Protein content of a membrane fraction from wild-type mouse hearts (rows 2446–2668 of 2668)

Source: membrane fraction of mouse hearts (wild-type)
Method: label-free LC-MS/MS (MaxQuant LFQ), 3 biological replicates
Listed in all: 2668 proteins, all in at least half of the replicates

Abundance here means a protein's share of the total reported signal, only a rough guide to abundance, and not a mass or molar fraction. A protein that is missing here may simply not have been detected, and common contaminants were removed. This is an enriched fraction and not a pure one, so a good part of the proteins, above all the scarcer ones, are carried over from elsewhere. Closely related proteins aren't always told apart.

Gene	Protein	Abundance (ppm)	Annotated in
Taok1	Serine/threonine-protein kinase TAO1	11	cytoplasm
Golga3	Golgin subfamily A member 3	11	cytoplasm and Golgi
Tor1b	Torsin-1B	11	endoplasmic reticulum and nucleus
Gbe1	1,4-alpha-glucan-branching enzyme	11	
Flii	Protein flightless-1 homolog	11	nucleus and cytoplasm
Lias	Lipoyl synthase, mitochondrial	11	mitochondrion
Tango2	Transport and Golgi organization 2 homolog	11	cytoplasm and mitochondrion
Pcm1	Pericentriolar material 1 protein	11	cytoplasm and cytoskeleton
Capn1	Calpain-1 catalytic subunit	11	cytoplasm and cell membrane
Nudt13	NAD(P)H pyrophosphatase NUDT13, mitochondrial	11	mitochondrion
Mark2	Serine/threonine-protein kinase MARK2	11	cell membrane and lateral cell membrane
Alpk2	Alpha-protein kinase 2	10	basolateral cell membrane
Dock9	Dedicator of cytokinesis protein 9	10	endomembrane system
Clcc1	Chloride channel CLIC-like protein 1	10	endoplasmic reticulum
Cers2	Ceramide synthase 2	10	endoplasmic reticulum
Nt5dc2	Uncharacterized protein	10	
Rab4a	Ras-related protein Rab-4A	10	membrane and cytoplasm
Col4a1	Collagen alpha-1(IV) chain	10	secreted and extracellular space
Txndc15	Thioredoxin domain-containing protein 15	10	cell projection and cilium membrane
Nif3l1	NIF3-like protein 1	10	cytoplasm and nucleus
Fasn	Fatty acid synthase	10	cytoplasm and melanosome
Ermp1	Endoplasmic reticulum metallopeptidase 1	10	endoplasmic reticulum
Lancl2	LanC-like protein 2	10	nucleus and cytoplasm
Tigar	Fructose-2,6-bisphosphatase TIGAR	10	cytoplasm and nucleus
Mrm3	rRNA methyltransferase 3, mitochondrial	10	mitochondrion
Cox19	Cytochrome c oxidase assembly protein COX19	10	cytoplasm and cytosol
Nars1	Asparagine--tRNA ligase, cytoplasmic	10	cytoplasm
Tmcc1	Transmembrane and coiled-coil domains protein 1	10	endoplasmic reticulum
Hexb	Beta-hexosaminidase subunit beta	10	lysosome and cytoplasmic vesicle
Rbm39	RNA-binding protein 39	10	nucleus
Gga1	ADP-ribosylation factor-binding protein GGA1	10	Golgi and endosome membrane
Vps33a	Vacuolar protein sorting-associated protein 33A	10	cytoplasmic vesicle and late endosome membrane
Nploc4	Nuclear protein localization protein 4 homolog	10	cytoplasm and cytosol
Hrg	Histidine-rich glycoprotein	10	secreted
Alpk3	Alpha-protein kinase 3	10	nucleus
Rheb	GTP-binding protein Rheb	9.9	endomembrane system and lysosome
Nde1/Ndel1	Nuclear distribution protein nudE homolog 1	9.9	cytoplasm and cytoskeleton
Gpat3	Glycerol-3-phosphate acyltransferase 3	9.9	endoplasmic reticulum
Igfbp7	Insulin-like growth factor-binding protein 7	9.9	secreted
Lrrc57	Leucine-rich repeat-containing protein 57	9.9	membrane
Rimoc1	RAB7A-interacting MON1-CCZ1 complex subunit 1	9.9	cytoplasm and cytosol
Prkab1	5'-AMP-activated protein kinase subunit beta-1	9.8	
Chid1	Chitinase domain-containing protein 1	9.8	secreted and lysosome
Chmp6	Charged multivesicular body protein 6	9.7	endomembrane system and endosome membrane
Q8C3W1	Uncharacterized protein C1orf198 homolog	9.7	cytoplasm
Pon1	Serum paraoxonase/arylesterase 1	9.7	secreted and extracellular space
Ptprm	Receptor-type tyrosine-protein phosphatase mu	9.6	cell membrane
Col4a2	Collagen alpha-2(IV) chain	9.6	secreted and extracellular space
Mapkapk2	MAP kinase-activated protein kinase 2	9.6	cytoplasm and nucleus
Tom1l2	TOM1-like protein 2	9.6	
Ubl4a	Ubiquitin-like protein 4A	9.5	cytoplasm and cytosol
Trmt10c	tRNA methyltransferase 10 homolog C	9.5	mitochondrion
Tbc1d24	TBC1 domain family member 24	9.5	cell membrane and cytoplasm
Tmem33	Transmembrane protein 33	9.5	endoplasmic reticulum and melanosome
Ndufaf7	Protein arginine methyltransferase NDUFAF7, mitochondrial	9.5	mitochondrion
Exoc4	Exocyst complex component 4	9.4	midbody and midbody ring
Cops8	COP9 signalosome complex subunit 8	9.4	cytoplasm and nucleus
Skic8	Superkiller complex protein 8	9.4	nucleus and cytoplasm
Nucb2	Nucleobindin-2	9.4	cytoplasm and perikaryon
Rab24	Ras-related protein Rab-24	9.4	cytoplasm and cytosol
Gns	N-acetylglucosamine-6-sulfatase	9.4	lysosome
Smpdl3b	Acid sphingomyelinase-like phosphodiesterase 3b	9.4	secreted and cell membrane
Tnni3k	Serine/threonine-protein kinase TNNI3K	9.4	nucleus and cytoplasm
Psmd9	26S proteasome non-ATPase regulatory subunit 9	9.3	
As3mt	Arsenite methyltransferase	9.3	cytoplasm and cytosol
Serpinf1	Pigment epithelium-derived factor	9.3	secreted and melanosome
Hdgf	Hepatoma-derived growth factor	9.3	nucleus and cytoplasm
Sema4b	Semaphorin-4B	9.3	membrane
Aamdc	Mth938 domain-containing protein	9.2	cytoplasm
Irgm2	Immunity-related GTPase family M protein 2	9.1	cytoplasmic vesicle membrane and Golgi
Nt5c1a	Cytosolic 5'-nucleotidase 1A	9.1	cytoplasm
Gcsh	Glycine cleavage system H protein, mitochondrial	9.1	mitochondrion
Cyba	Cytochrome b-245 light chain	9.1	cell membrane
Palmd	Palmdelphin	9.1	cytoplasm and cell projection
Acp2	Lysosomal acid phosphatase	9	lysosome
Calcrl	Calcitonin gene-related peptide type 1 receptor	8.9	cell membrane
Vps37c	Vacuolar protein sorting-associated protein 37C	8.9	late endosome membrane
Dnajb12	DnaJ homolog subfamily B member 12	8.8	endoplasmic reticulum and nucleus
Gatm	Glycine amidinotransferase, mitochondrial	8.8	mitochondrion
Capg	Macrophage-capping protein	8.8	nucleus and cytoplasm
Prpf8	Pre-mRNA-processing-splicing factor 8	8.7	nucleus
Rilp	Rab-interacting lysosomal protein	8.7	late endosome membrane and lysosome
Rpusd3	Mitochondrial mRNA pseudouridine synthase Rpusd3	8.6	mitochondrion
Nmi	N-myc-interactor	8.6	cytoplasm and nucleus
Sh3bgrl	Adapter Sh3bgrl	8.6	cytoplasm and cytosol
Exoc8	Exocyst complex component 8	8.6	cytoplasm and perinuclear region
Negr1	Neuronal growth regulator 1	8.6	cell membrane
Ifit3	Interferon-induced protein with tetratricopeptide repeats 3	8.5	cytoplasm and mitochondrion
Lemd2	LEM domain-containing protein 2	8.5	nucleus and cytoplasm
Mark3	MAP/microtubule affinity-regulating kinase 3	8.5	cell membrane and cell projection
Nadk2	NAD kinase 2, mitochondrial	8.5	mitochondrion
Dtymk	Thymidylate kinase	8.4	
Ifit1	Antiviral innate immune response effector IFIT1	8.4	cytoplasm
Dpy30	Protein dpy-30 homolog	8.4	nucleus and Golgi
Rilpl1	RILP-like protein 1	8.4	cytoplasm and cytosol
Tfb2m	Dimethyladenosine transferase 2, mitochondrial	8.3	mitochondrion
Naa25	N-alpha-acetyltransferase 25, NatB auxiliary subunit	8.3	cytoplasm
Bola1	BolA-like protein 1	8.3	mitochondrion
Pdk4	[Pyruvate dehydrogenase (acetyl-transferring)] kinase isozyme 4, mitochondrial	8.2	mitochondrion
Erc1	ELKS/Rab6-interacting/CAST family member 1	8.2	cytoplasm and cytoskeleton
Galns	N-acetylgalactosamine-6-sulfatase	8.2	lysosome
Xpo1	Exportin-1	8.1	cytoplasm and nucleus
Otud4	OTU domain-containing protein 4	8.1	cytoplasm and nucleus
Mlst8	Target of rapamycin complex subunit LST8	8.1	lysosome and cytoplasm
Slc27a4	Long-chain fatty acid transport protein 4	8.1	endoplasmic reticulum
Cxadr	Coxsackievirus and adenovirus receptor homolog	8.1	cell membrane and basolateral cell membrane
Plscr3	Phospholipid scramblase 3	8.1	mitochondrion and nucleus
Dctn5	Dynactin subunit 5	8	cytoplasm and cytoskeleton
Blvra	Biliverdin reductase A	8	cytoplasm and cytosol
Kif2a	Kinesin-like protein KIF2A	8	cytoplasm and cytoskeleton
Sorbs3	Vinexin	8	cell junction and focal adhesion
Cfh	Complement factor H	8	secreted
Rbx1	E3 ubiquitin-protein ligase RBX1	7.9	cytoplasm and nucleus
Synpo2	Synaptopodin-2	7.9	nucleus and cytoplasm
Slc38a3	Sodium-coupled neutral amino acid transporter 3	7.8	cell membrane and basolateral cell membrane
Rnls	Renalase	7.8	secreted
Ephb4	Ephrin type-B receptor 4	7.8	cell membrane
Cmpk1	UMP-CMP kinase	7.8	nucleus and cytoplasm
Plcd3	1-phosphatidylinositol 4,5-bisphosphate phosphodiesterase delta-3	7.8	membrane and cytoplasm
Lmna	Prelamin-A/C	7.8	nucleus and nucleoplasm
Dhx29	ATP-dependent RNA helicase DHX29	7.7	cytoplasm
Fgf13	Fibroblast growth factor 13	7.7	cell projection and filopodium
Mme	Neprilysin	7.7	cell membrane
Oplah	5-oxoprolinase	7.7	cytoplasm and cytosol
Dnajc10	DnaJ homolog subfamily C member 10	7.7	endoplasmic reticulum
Exoc3	Exocyst complex component 3	7.7	cytoplasm and perinuclear region
Gtpbp1	GTP-binding protein 1	7.6	cytoplasm
Scfd2	Sec1 family domain-containing protein 2	7.6	
Slc35f6	Solute carrier family 35 member F6	7.6	mitochondrion and lysosome
Hnrnpc	Heterogeneous nuclear ribonucleoproteins C1/C2	7.6	nucleus
Lrrc47	Leucine-rich repeat-containing protein 47	7.6	
Lpgat1	Acyl-CoA:lysophosphatidylglycerol acyltransferase 1	7.5	endoplasmic reticulum
Strip2	Striatin-interacting proteins 2	7.5	cytoplasm
Tmpo	Lamina-associated polypeptide 2, isoforms beta/delta/epsilon/gamma	7.5	nucleus and chromosome
Rcsd1	CapZ-interacting protein	7.3	
Pcsk1n	ProSAAS	7.2	secreted and Golgi
Anks1a	Ankyrin repeat and SAM domain-containing protein 1A	7.2	cytoplasm and cell projection
Hspa13	Heat shock 70 kDa protein 13	7.1	microsome and endoplasmic reticulum
Lgals8	Galectin-8	7.1	cytoplasmic vesicle and cytoplasm
Gatb	Glutamyl-tRNA(Gln) amidotransferase subunit B, mitochondrial	7.1	mitochondrion
Hfe	Hereditary hemochromatosis protein homolog	7	cell membrane
Septin4	Septin-4	7	cytoplasm and cell projection
Sirt4	NAD-dependent protein lipoamidase sirtuin-4, mitochondrial	7	mitochondrion
Pard3	Partitioning defective 3 homolog	7	cytoplasm and endomembrane system
Ppp3ca	Protein phosphatase 3 catalytic subunit alpha	7	cytoplasm and cell membrane
Dbh	Dopamine beta-hydroxylase	6.9	cytoplasmic vesicle and secretory vesicle lumen
Xpnpep1	Xaa-Pro aminopeptidase 1	6.9	cytoplasm and cytosol
Plaa	Phospholipase A-2-activating protein	6.9	nucleus and cytoplasm
Trim28	Transcription intermediary factor 1-beta	6.9	nucleus
Adgrf5	Adhesion G protein-coupled receptor F5	6.8	cell membrane
Atp6v1c1	V-type proton ATPase subunit C 1	6.8	cytoplasmic vesicle and secretory vesicle
Fam20b	Glycosaminoglycan xylosylkinase	6.8	Golgi
Sorcs2	VPS10 domain-containing receptor SorCS2	6.7	cell membrane and cell projection
Galm	Galactose mutarotase	6.7	cytoplasm
Pym1	Partner of Y14 and mago	6.7	cytoplasm and nucleus
Slk	STE20-like serine/threonine-protein kinase	6.7	cytoplasm
Plxna2	Plexin-A2	6.7	cell membrane
Ctbs	Di-N-acetylchitobiase	6.7	lysosome
Cars1	Cysteine--tRNA ligase, cytoplasmic	6.7	cytoplasm
Prmt5	Protein arginine N-methyltransferase 5	6.7	cytoplasm and nucleus
Hsph1	Heat shock protein 105 kDa	6.6	cytoplasm and nucleus
Htra1	Serine protease HTRA1	6.6	cell membrane and secreted
Eif2s3y	Eukaryotic translation initiation factor 2 subunit 3, Y-linked	6.5	
Klc4	Kinesin light chain 4	6.5	cytoplasm and cytoskeleton
Ppp3r1	Calcineurin subunit B type 1	6.5	cytoplasm and cytosol
Arfgap1	ADP-ribosylation factor GTPase-activating protein 1	6.4	cytoplasm and Golgi
Coro1a	Coronin-1A	6.3	cytoplasm and cytoskeleton
Filip1	Filamin-A-interacting protein 1	6.3	cytoplasm and cytoskeleton
Fsd1l	FSD1-like protein	6.3	
Itih4	Inter alpha-trypsin inhibitor, heavy chain 4	6.3	secreted
Rps21	Small ribosomal subunit protein eS21	6.3	cytoplasm and cytosol
Ano6	Anoctamin-6	6.2	cell membrane
Lmtk2	Serine/threonine-protein kinase LMTK2	6.1	membrane
Sfxn5	Sideroflexin-5	6.1	mitochondrion
Tjp2	Tight junction protein 2	6.1	cell junction and adherens junction
Cask	Peripheral plasma membrane protein CASK	6	nucleus and cytoplasm
Wdr26	WD repeat-containing protein 26	6	cytoplasm and nucleus
Epn2	Epsin-2	6	cytoplasm
Tor1aip1	Torsin-1A-interacting protein 1	6	nucleus
Lsm2	U6 snRNA-associated Sm-like protein LSm2	5.9	nucleus
Ubqln1	Ubiquilin-1	5.9	nucleus and cytoplasm
Pfdn5	Prefoldin subunit 5	5.9	nucleus
Them6	Protein THEM6	5.8	secreted
Impa1	Inositol monophosphatase 1	5.8	cytoplasm
Eif4b	Eukaryotic translation initiation factor 4B	5.8	
Srp72	Signal recognition particle subunit SRP72	5.7	
Lama5	Laminin subunit alpha-5	5.7	secreted and extracellular space
Synpo	Synaptopodin	5.7	cytoplasm and cytoskeleton
Nid2	Nidogen-2	5.6	secreted and extracellular space
Snf8	Vacuolar-sorting protein SNF8	5.6	cytoplasm and endosome membrane
Zzef1	Zinc finger ZZ-type and EF-hand domain-containing protein 1	5.5	
Mlf1	Myeloid leukemia factor 1	5.4	cytoplasm and nucleus
Atp9b	Probable phospholipid-transporting ATPase IIB	5.4	Golgi
Pex6	Peroxisomal ATPase PEX6	5.3	cytoplasm and cytosol
Gphn	Gephyrin	5.3	postsynaptic cell membrane and cell membrane
Tlr7	Toll-like receptor 7	5	endosome membrane and endoplasmic reticulum
Lifr	Leukemia inhibitory factor receptor	5	cell membrane and secreted
Tmlhe	Trimethyllysine dioxygenase, mitochondrial	4.9	mitochondrion
Galnt1	Polypeptide N-acetylgalactosaminyltransferase 1	4.8	Golgi and secreted
Gulp1	PTB domain-containing engulfment adapter protein 1	4.6	cytoplasm
Ptpra	Receptor-type tyrosine-protein phosphatase alpha	4.6	cell membrane and cell junction
Igsf8	Immunoglobulin superfamily member 8	4.6	cell membrane
Ppp1r12a	Protein phosphatase 1 regulatory subunit 12A	4.5	cytoplasm and cytoskeleton
Mettl15	12S rRNA N(4)-cytidine methyltransferase METTL15	4.5	mitochondrion
Plcb3	1-phosphatidylinositol 4,5-bisphosphate phosphodiesterase beta-3	4.4	cytoplasm and membrane
Tgoln1/Tgoln2	Trans-Golgi network integral membrane protein 1	4.3	cell membrane and Golgi
Bax	Apoptosis regulator BAX	4.2	mitochondrion and cytoplasm
Hnrnpf	Heterogeneous nuclear ribonucleoprotein F	4	nucleus and nucleoplasm
F5	Coagulation factor V	4	secreted
Abcd4	Lysosomal cobalamin transporter ABCD4	3.9	endoplasmic reticulum and lysosome
Srp68	Signal recognition particle subunit SRP68	3.8	cytoplasm and nucleus
Sgce	Epsilon-sarcoglycan	3.8	cell membrane and sarcolemma
Ilf3	Interleukin enhancer-binding factor 3	3.8	nucleus and nucleolus
Maea	E3 ubiquitin-protein transferase MAEA	3.7	cytoplasm and nucleus
Mob1a/Mob1b	MOB kinase activator 1A	3.7	
Itga3	Integrin alpha-3	3.6	cell membrane and cell projection
Dnajb5	DnaJ homolog subfamily B member 5	3.6	
Stam/Stam2	Signal transducing adapter molecule 1	3.6	cytoplasm and early endosome membrane
Atp11b	Phospholipid-transporting ATPase IF	3.3	recycling endosome membrane and early endosome
Cyrib	CYFIP-related Rac1 interactor B	3.1	membrane and mitochondrion
Map4k5	Mitogen-activated protein kinase kinase kinase kinase 5	3	cytoplasm
Tmem115	Transmembrane protein 115	2.7	Golgi
Nup93	Nuclear pore complex protein Nup93	2.6	nucleus and nuclear pore complex